Title: nupC, Pyrimidine nucleoside transport protein in Staphylococcus aureus [A0A0H2XKF0]

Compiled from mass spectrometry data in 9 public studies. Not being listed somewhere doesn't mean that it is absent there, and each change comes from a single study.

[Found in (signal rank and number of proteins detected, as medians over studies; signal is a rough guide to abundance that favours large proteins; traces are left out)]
cultured cells  no. 620 of 1400 (8 studies, middle half 460 to 660)

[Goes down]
crizotinib (0.5x MIC, 2 h) vs untreated — S. aureus Newman cultured in TSB — 2.1× (n=3)
6 µM L15 (5 h) vs DMSO — Staphylococcus aureus USA300 Lac (JE2) cells — 1.6× (n=4)

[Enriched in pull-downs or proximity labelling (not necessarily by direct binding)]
3 µM L15 probe vs DMSO — Staphylococcus aureus USA300 Lac (JE2) cells, UV-irradiated, biotin-clicked and streptavidin-enriched — 5.6× (n=4)
6 µM L15 probe vs DMSO — Staphylococcus aureus USA300 Lac (JE2) cells, UV-irradiated, biotin-clicked and streptavidin-enriched — 7.2× (n=4)